## ppiC2 (Peptidyl-prolyl cis-trans isomerase C), Pseudomonas aeruginosa

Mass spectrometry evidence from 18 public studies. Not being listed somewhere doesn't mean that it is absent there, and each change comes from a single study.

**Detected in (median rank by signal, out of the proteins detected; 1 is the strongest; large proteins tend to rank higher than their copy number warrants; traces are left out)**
intracellular in epithelial cells (Pseudomonas aeruginosa with Homo sapiens) [rank 99 of 4200 (1 study)]
pellicle biofilm [rank 400 of 1800 (1 study)]
cultured cells [rank 580 of 2800 (12 studies, middle half 300 to 910)]
cultured cells (Pseudomonas aeruginosa with Pseudomonas phage phiKZ) [rank 1400 of 3000 (2 studies, 1300 to 1400)]
cultured cells (Pseudomonas aeruginosa with Pseudomonas phage WCHPA-P1) [rank 1700 of 3400 (1 study)]

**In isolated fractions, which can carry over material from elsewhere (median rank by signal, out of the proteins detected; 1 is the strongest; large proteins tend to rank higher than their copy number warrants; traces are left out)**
cultured cells, soluble fraction [rank 240 of 2200 (1 study)]
cultured cells, extracellular vesicles [rank 430 of 1800 (1 study)]

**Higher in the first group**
nutrient-replete growth vs 48 h nitrogen starvation — Pseudomonas aeruginosa UCBPP-PA14 cells in MOPS minimal medium — 2.1x (n=4)

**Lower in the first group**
carbenicillin (4 h) vs untreated 4 h control — Pseudomonas aeruginosa clinical isolate LESB58 grown in cation-adjusted Mueller-Hinton broth — 1.9x (n=4)
piperacillin (4 h) vs untreated 4 h control — Pseudomonas aeruginosa clinical isolate LESB58 grown in cation-adjusted Mueller-Hinton broth — 1.5x (n=4)
oxaborole-resistant mutant 10 vs wild type — Pseudomonas aeruginosa cultured in LB medium to early stationary phase — 2x (n=4)
oxaborole-resistant mutant 11 vs wild type — Pseudomonas aeruginosa cultured in LB medium to early stationary phase — 1.9x (n=4)
24 h carbon starvation (after nitrogen starvation) vs 48 h nitrogen starvation — Pseudomonas aeruginosa UCBPP-PA14 cells in MOPS minimal medium — 1.8x (n=4)

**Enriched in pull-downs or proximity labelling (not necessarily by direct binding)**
heme probe IW02 vs DMSO — probe-labelled, biotin-enriched proteins from Pseudomonas aeruginosa PAO1 cells — 7.2x (n=4)
DXPS-ABP 1 adduct pull-down vs biotin control — pull-downs from Pseudomonas aeruginosa PAO1 lysate with immobilized DXPS-ABP 1 adducts — 2.1x (n=3, technical repeats)